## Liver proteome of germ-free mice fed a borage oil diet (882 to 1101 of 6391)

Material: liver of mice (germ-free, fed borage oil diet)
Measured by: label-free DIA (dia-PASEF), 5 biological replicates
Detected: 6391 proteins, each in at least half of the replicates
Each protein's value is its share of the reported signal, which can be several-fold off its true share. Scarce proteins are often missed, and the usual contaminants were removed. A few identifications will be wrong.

rank	gene name	accession	amount (%)
882	Sptbn1	Q62261	0.016
883	Cotl1	Q9CQI6	0.016
884	Gars1	Q9CZD3	0.016
885	Kifap3	P70188	0.016
886	Sult1d1	Q3UZZ6	0.016
887	Abhd11	Q8K4F5	0.016
888	Snrpe	P62305	0.016
889	Gsr	P47791	0.016
890	Nop56	Q9D6Z1	0.016
891	Srsf7	Q8BL97	0.016
892	Myh10	Q61879	0.016
893	Prelp	Q9JK53	0.016
894	Psmd14	O35593	0.016
895	Dctn2	Q99KJ8	0.016
896	Pdzk1	Q9JIL4	0.016
897	Pafah1b1	P63005	0.016
898	Ca5a	P23589	0.016
899	Mrpl12	Q9DB15	0.016
900	Rhoa	Q9QUI0	0.016
901	Aimp2	Q8R010	0.016
902	Fahd2a	Q3TC72	0.016
903	Phyhd1	Q9DB26	0.016
904	Cops3	O88543	0.016
905	Pura	P42669	0.016
906	Capza2	P47754	0.016
907	Ftl1	P29391	0.015
908	Rpl6	P47911	0.015
909	Ctnnd1	P30999	0.015
910	Yars1	Q91WQ3	0.015
911	Rbm8a	Q9CWZ3	0.015
912	Canx	P35564	0.015
913	Kng1	O08677	0.015
914	Adi1	Q99JT9	0.015
915	Prps1	Q9D7G0	0.015
916	Actr3	Q99JY9	0.015
917	Myh11	O08638	0.015
918	Acy3	Q91XE4	0.015
919	Cyp27a1	Q9DBG1	0.015
920	Tra2b	P62996	0.015
921	Slirp	Q9D8T7	0.015
922	Rps6	P62754	0.015
923	Ddx5	Q61656	0.015
924	Keg1	Q9DCY0	0.015
925	Nipsnap3b	Q9CQE1	0.015
926	Acp1	Q9D358	0.015
927	Ociad2	Q9D8W7	0.015
928	Ddi2	A2ADY9	0.015
929	Nnt	Q61941	0.015
930	Hykk	Q5U5V2	0.015
931	Csde1	Q91W50	0.015
932	Prpf19	Q99KP6	0.015
933	Rpl14	Q9CR57	0.015
934	Lman1	Q9D0F3	0.015
935	Serbp1	Q9CY58	0.015
936	Copb1	Q9JIF7	0.015
937	Arpc1a	Q9R0Q6	0.015
938	Eif3g	Q9Z1D1	0.015
939	Opa1	P58281	0.014
940	Septin7	O55131	0.014
941	Dynll2	Q9D0M5	0.014
942	Ctsh	P49935	0.014
943	Fkbp4	P30416	0.014
944	As3mt	Q91WU5	0.014
945	Septin2	P42208	0.014
946	U2af1	Q9D883	0.014
947	Ap2a1	P17426	0.014
948	Dnajc3	Q91YW3	0.014
949	Maob	Q8BW75	0.014
950	Fgb	Q8K0E8	0.014
951	Eif3j1	Q3UGC7	0.014
952	Ranbp1	P34022	0.014
953	Papss2	O88428	0.014
954	Fn1	P11276	0.014
955	Mvp	Q9EQK5	0.014
956	Ndufs2	Q91WD5	0.014
957	Acot4	Q8BWN8	0.014
958	Impdh2	P24547	0.014
959	Vdac3	Q60931	0.014
960	Timm8a1	Q9WVA2	0.014
961	Gstt2	Q61133	0.014
962	Ctsz	Q9WUU7	0.014
963	Ap2a2	P17427	0.014
964	Psmb5	O55234	0.014
965	Ssr4	Q62186	0.014
966	A1cf	Q5YD48	0.014
967	Xpnpep1	Q6P1B1	0.014
968	Samhd1	Q60710	0.014
969	Apip	Q9WVQ5	0.014
970	Ca2	P00920	0.014
971	Actr1b	Q8R5C5	0.014
972	Erp44	Q9D1Q6	0.014
973	Kyat1	Q8BTY1	0.014
974	Snrpg	P62309	0.014
975	Pgd	Q9DCD0	0.014
976	Slc25a3	Q8VEM8	0.014
977	Psmd1	Q3TXS7	0.014
978	Cyb5b	Q9CQX2	0.014
979	C3	P01027	0.014
980	Ssr1	Q9CY50	0.013
981	Nars1	Q8BP47	0.013
982	Urad	Q283N4	0.013
983	Arpc1b	Q9WV32	0.013
984	Lum	P51885	0.013
985	Mcts1	Q9DB27	0.013
986	Mbl2	P41317	0.013
987	Cuta	Q9CQ89	0.013
988	Pdlim5	Q8CI51	0.013
989	Naprt	Q8CC86	0.013
990	Plec	Q9QXS1	0.013
991	Napa	Q9DB05	0.013
992	Kyat3	Q71RI9	0.013
993	Capzb	P47757	0.013
994	Nudt19	P11930	0.013
995	Mrpl49	Q9CQ40	0.013
996	Ggact	Q923B0	0.013
997	Eif2a	Q8BJW6	0.013
998	L3hypdh	Q9CXA2	0.013
999	Cisd1	Q91WS0	0.013
1000	Farsb	Q9WUA2	0.013
1001	Khsrp	Q3U0V1	0.013
1002	Farp1	F8VPU2	0.013
1003	Mlycd	Q99J39	0.013
1004	Eif3f	Q9DCH4	0.013
1005	Rpl15	Q9CZM2	0.013
1006	Fus	P56959	0.013
1007	Rpl26	P61255	0.013
1008	Pmpca	Q9DC61	0.013
1009	Carhsp1	Q9CR86	0.013
1010	Flna	Q8BTM8	0.013
1011	Txnrd2	Q9JLT4	0.013
1012	Picalm	Q7M6Y3	0.013
1013	Tmod3	Q9JHJ0	0.013
1014	Rbm47	Q91WT8	0.013
1015	Hdhd3	Q9CYW4	0.013
1016	Luzp1	Q8R4U7	0.013
1017	Dars1	Q922B2	0.013
1018	Srp68	Q8BMA6	0.013
1019	Vps4b	P46467	0.013
1020	Hmbs	P22907	0.013
1021	Coro1b	Q9WUM3	0.013
1022	Rpl31	P62900	0.013
1023	Lyplal1	Q3UFF7	0.013
1024	Ppp2r2a	Q6P1F6	0.013
1025	Dnajb11	Q99KV1	0.013
1026	Nudt12	Q9DCN1	0.013
1027	Rtn4ip1	Q924D0	0.013
1028	Pi4ka	E9Q3L2	0.013
1029	Cltb	Q6IRU5	0.013
1030	Apoh	Q01339	0.013
1031	Iigp1	Q9QZ85	0.013
1032	Col6a1	Q04857	0.013
1033	Creld2	Q9CYA0	0.013
1034	Myl12b	Q3THE2	0.013
1035	Tuba1c	P68373	0.012
1036	Ints3	Q7TPD0	0.012
1037	Dpysl2	O08553	0.012
1038	Sec24a	Q3U2P1	0.012
1039	Fdxr	Q61578	0.012
1040	Sec61g	P60060	0.012
1041	Sqor	Q9R112	0.012
1042	Rps25	P62852	0.012
1043	Paics	Q9DCL9	0.012
1044	Gnb1	P62874	0.012
1045	Eif2s3x	Q9Z0N1	0.012
1046	Mybbp1a	Q7TPV4	0.012
1047	Tmed10	Q9D1D4	0.012
1048	Gmps	Q3THK7	0.012
1049	Pkm	P52480	0.012
1050	Ddc	O88533	0.012
1051	Cfl2	P45591	0.012
1052	Mrpl40	Q9Z2Q5	0.012
1053	Akr1b1	P45376	0.012
1054	Eprs1	Q8CGC7	0.012
1055	Iars2	Q8BIJ6	0.012
1056	Zfp36l1	P23950	0.012
1057	Acbd5	Q5XG73	0.012
1058	Ndufc2	Q9CQ54	0.012
1059	Rab1b	Q9D1G1	0.012
1060	Cyp3a13	Q64464	0.012
1061	Tfam	P40630	0.012
1062	Tuba3a	P05214	0.012
1063	Prpsap1	Q9D0M1	0.012
1064	Mthfs	Q9D110	0.012
1065	Gusb	P12265	0.012
1066	Uqcrq	Q9CQ69	0.012
1067	Eif3b	Q8JZQ9	0.012
1068	Efhd2	Q9D8Y0	0.012
1069	Hpgd	Q8VCC1	0.012
1070	Skp1	Q9WTX5	0.012
1071	Cpt1a	P97742	0.012
1072	Strap	Q9Z1Z2	0.012
1073	Sorbs2	Q3UTJ2	0.012
1074	Nampt	Q99KQ4	0.012
1075	Gimap4	Q99JY3	0.012
1076	Rpn2	Q9DBG6	0.012
1077	Lrp1	Q91ZX7	0.012
1078	Arf6	P62331	0.012
1079	Cisd3	B1AR13	0.012
1080	Rpl36a	P83882	0.012
1081	Ephx1	Q9D379	0.012
1082	Cdh2	P15116	0.012
1083	Eif4a3	Q91VC3	0.012
1084	Dpp4	P28843	0.012
1085	Srm	Q64674	0.012
1086	Mtx2	O88441	0.012
1087	Arl6ip1	Q9JKW0	0.012
1088	Dnm2	P39054	0.012
1089	Mat2b	Q99LB6	0.012
1090	Ufl1	Q8CCJ3	0.011
1091	Cast	P51125	0.011
1092	Clpp	O88696	0.011
1093	Atp6v1b2	P62814	0.011
1094	Memo1	Q91VH6	0.011
1095	Sec13	Q9D1M0	0.011
1096	Acot7	Q91V12	0.011
1097	Eif6	O55135	0.011
1098	Oxsm	Q9D404	0.011
1099	Rtcb	Q99LF4	0.011
1100	Fermt2	Q8CIB5	0.011
1101	Haus4	Q8BFT2	0.011